== Proteome of human supraclavicular brown adipocytes differentiated in culture, scrambled siRNA control [1-435 of 3051] ==

Preadipocytes taken from supraclavicular brown adipose tissue of adult humans were differentiated into brown fat cells in culture and transfected with a non-targeting (scrambled) control siRNA. Whole-cell lysates were then profiled by label-free proteomics. The study's focus was EPDR1, a protein secreted by brown adipocytes and proposed to support thermogenic adipogenesis.

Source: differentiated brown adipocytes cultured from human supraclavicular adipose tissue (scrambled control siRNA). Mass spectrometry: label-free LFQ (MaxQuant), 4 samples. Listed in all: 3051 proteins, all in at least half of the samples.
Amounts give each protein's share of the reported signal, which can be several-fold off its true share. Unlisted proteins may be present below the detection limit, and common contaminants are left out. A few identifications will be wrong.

gene	amount (ppm)
VIM	68000
ACTG1	30000
ANXA2/ANXA2P2	27000
ADH1B/ADH1A	21000
FASN	21000
GAPDH	18000
TUBA1B	13000
AHNAK	13000
ENO1	10000
LMNA	10000
ANXA5	8200
FABP4	8100
AKR1C2	7900
FLNA	7500
GPD1	7300
PKM	7300
EEF1A1/EEF1A1P5	7200
S100A6	7100
H2BC21/H2BC11/H2BC3/…	6900
ANXA1	6800
TUBB4B	6700
H2AC20/H2AC18	6700
LGALS1	6700
HSPA8	6000
PRDX6	5700
ACLY	5700
LDHA	5700
ALDOA	5700
PLIN4	5600
MYH9	5500
CALR	5300
PLEC	5100
ATP5F1B	5100
ANXA6	4800
TPI1	4800
FLNC	4700
ATP5F1A	4500
HSP90B1	4400
YWHAE	4400
DPYSL2	4200
HSPD1	4000
HSPB1	3900
COL6A3	3900
P4HB	3800
PDIA3	3800
HADHA	3700
MDH2	3700
TKT	3600
PPIA	3500
PGK1	3500
CAVIN1	3400
HSPA5	3400
HSPB6	3400
ANPEP	3200
G6PD	3200
TLN1	3200
TUBB	3100
EPHX1	3100
HSP90AA1	3100
ACSL1	3000
SPTAN1	2900
EEF2	2900
S100A11	2900
VCL	2900
PRDX1	2800
AKAP12	2800
PFN1	2700
CLTC	2700
HSPA1B/HSPA1A	2700
H4C1	2700
YWHAZ	2700
SERPINH1	2700
CYB5R3	2700
PGD	2600
RPS27A	2500
EHD2	2300
LDHB	2300
MDH1	2200
CFL1	2200
PLIN1	2200
CAV1	2200
SPTBN1	2200
FN1	2100
TMSB4X	2100
UGDH	2100
CANX	2100
H1-4/H1-3	2100
S100A10	2100
TALDO1	2000
FLNB	1900
TXN	1900
ACTN4	1900
ACADVL	1900
GBE1	1800
DYNC1H1	1800
MAP1B	1800
VCP	1800
ACO2	1800
CS	1700
IDH1	1700
SLC25A6	1700
UBA1	1700
FBN1	1700
GANAB	1700
AOC3	1700
CALU	1700
HNRNPA2B1	1700
SOD2	1600
H3C15	1600
SLIT3	1600
GSN	1600
HADHB	1600
GSTP1	1600
ACAA2	1500
GDI2	1500
KRT7	1500
SELENBP1	1500
MSN	1500
CTSD	1500
SOD1	1500
HNRNPK	1400
CALD1	1400
HSPE1	1400
RTN4	1400
GPI	1400
PPIB	1400
MVP	1400
YWHAG	1400
MYOF	1400
HSPA9	1300
RPN1	1300
CALM3/CALM2/CALM1	1300
IQGAP1	1300
TPM3	1300
RNH1	1300
VDAC1	1300
DECR1	1300
HADH	1300
PRDX3	1300
PRDX2	1200
ALDH1L1	1200
PHB1	1200
PLS3	1200
NNMT	1200
PGAM1	1200
PEBP1	1200
HSP90AB1	1200
EIF5A/EIF5AL1/EIF5A2	1200
NCL	1200
ACACB	1200
ETFA	1200
HSD17B4	1100
PRDX5	1100
GLUD1/GLUD2	1100
SEPTIN2	1100
SEPTIN7	1100
FHL1	1100
MYO1C	1100
VAT1	1100
CAT	1100
ALDH2	1100
PARK7	1100
CAP1	1000
DLAT	1000
SH3BGRL3	1000
CKAP4	1000
FH	1000
ECH1	1000
RPSA	1000
LRP1	1000
PYGB	1000
TAGLN2	1000
PDIA6	1000
STOM	990
NT5E	960
PHB2	960
SCD	960
ACTN1	950
FABP5	940
AKR1C3	940
CYB5A	940
ACSS2	930
LGALS3	930
RAP1B/RAP1BL	930
ATP1A1	920
VDAC2	920
ACTC1/ACTA1	920
ASS1	910
ITGB1	910
EEF1G	890
UQCRC2	880
CRYAB	880
MAOA	880
LAMP2	880
PPP2R1A	880
KRT18	860
MYL6	860
RCN1	860
NPM1	860
NQO1	850
AKR1C1	840
PGM1	840
NME2/NME2P1	840
ACTR3	830
RRBP1	830
TUFM	830
GNB2	830
S100A4	830
ACSF2	830
KPNB1	820
SEPTIN11	820
PHRF1	820
LAMP1	820
CSTB	820
PHGDH	810
YWHAB	810
UQCRC1	800
IMMT	800
ALDH9A1	790
CTSB	790
ARHGAP1	790
PDIA4	790
RPLP0/RPLP0P6	790
CLIC4	790
FTL	780
ADH5	780
HNRNPA1/HNRNPA1L2	780
MYH10	780
UCHL1	780
AP2B1	770
CLIC1	770
PC	770
HSD17B10	770
MAP4	760
RAB1A	760
TXNDC5	750
CAPN2	750
PSAP	740
SCARB2	740
PCYOX1	740
ACOT1/ACOT2	740
C1QBP	730
RETSAT	730
CBR1	720
ECHS1	720
WDR1	720
ETFB	710
RPLP2	710
GNG12	710
COL6A1	700
IPO5	700
TAGLN	690
HNRNPC	690
SLC25A1	690
OGDH	690
ME1	670
CAPZB	670
FKBP5	670
HTRA1	670
PLIN3	670
EEF1D	660
LRPPRC	660
DLD	650
PRDX4	650
RPL3	640
APMAP	640
RPN2	640
UGP2	640
PPA1	640
CES1	640
TUBB6	640
BLVRB	630
H1-5	630
AHNAK2	630
LASP1	620
CCT2	620
ALDH1L2	620
FTH1	620
PDHB	610
RPS3A	610
SYNCRIP	610
RPL4	610
ANXA4	610
BASP1	610
RPLP1	600
PRKDC	590
ARHGDIA	590
EEF1B2	590
TXNRD1	590
PPL	580
PRKCSH	580
SLC25A3	570
RPS3	570
XRCC6	570
MT-CO2	570
HSDL2	570
RPL7	560
PCBP1	560
CD99	560
GNAI2	560
ARF4	560
LIPE	560
CAPZA1	560
PDCD6IP	550
SND1	550
SEPTIN9	550
IDH2	550
ACAT1	550
RAB7A	550
DSTN	550
MGST3	540
NPEPPS	540
YWHAQ	540
FKBP1A	540
RRAS	540
ESD	540
CD34	540
AIFM1	530
ATP5PD	530
ASPH	530
AK3	530
GLUL	530
COMT	520
PTBP1	520
GARS1	520
CAND1	520
CAPNS1	520
RPL7A	510
RPS2	510
AK1	510
RPS18	510
DLST	510
CCT3	510
AP2A1	510
EMILIN1	500
MTHFD1	500
HNRNPD	500
ATP2B4	500
PREP	500
CKB	490
TMEM43	490
ITGAV	490
FKBP10	480
TMT1A	480
HK2	480
ALDH1B1	480
ARF1/ARF3	480
EIF4A2	480
ATL3	480
RAD23B	480
RPS4X	470
NAMPT	470
UTRN	470
HNRNPU	470
CAMK2D	460
GSTM2	460
ATIC	460
USP5	460
CCT8	460
GSTM3	460
SDHA	450
COPA	450
PTGIS	450
ESYT1	450
VPS35	450
RPS7	450
APOE	440
RPL17	440
HSD17B12	440
SCP2	440
NNT	440
RPL6	440
XRCC5	440
AARS1	440
RPL8	430
HSPG2	430
RPL10A	430
MYL12A	430
GSTO1	430
HYOU1	430
CAPZA2	430
COX5B	430
HNRNPH1	420
AKR1B1	420
RHOA	420
EHD1	420
SERPINB6	420
PSMA7/PSMA8	420
UGGT1	410
GATD3	410
LETM1	410
ITGA5	410
ILF3	410
CCDC80	410
AOX1	410
TNKS1BP1	410
HEXB	410
ALDH4A1	400
CCT5	400
CAVIN3	400
PSMD2	400
CORO1C	400
FERMT2	400
RACK1	400
UBE2L3/UBE2L5	390
FKBP9	390
COPB1	390
CCT4	390
FSCN1	390
AK2	390
POR	390
LAP3	390
RPS19	390
SAR1A	390
RPS13	390
ALDH6A1	390
MGST1	390
CCT6A	390
PEA15	380
APRT	380
CAST	380
ALDH7A1	380
TCP1	380
STIP1	380
TNS1	370
PGRMC2	370
CDC42	370
HDGF	370
SERBP1	370
SUCLG2	370
RPL15	370
PSME1	370
LRRC59	370
CMPK1	370
RPS20	360

Cytoskeletal and glycolytic proteins dominate the top of the list, as in most cultured cells. Adipocyte lipid-handling proteins such as FABP4, FASN, GPD1 and perilipin-4 also rank highly, which fits differentiated fat cells. Cultures like these usually hold a mix of mature adipocytes and undifferentiated precursor cells.